## TG 64:13

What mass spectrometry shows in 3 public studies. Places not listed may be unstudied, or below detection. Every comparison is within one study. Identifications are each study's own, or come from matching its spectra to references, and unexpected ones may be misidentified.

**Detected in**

- kidney (Mus musculus) | 1 study
- blood serum (Mus musculus) | 1 study

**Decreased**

- lauric acid-rich diet vs normal chow, both with vehicle, in plasma of female mice with experimental autoimmune encephalomyelitis: 340× (n=9)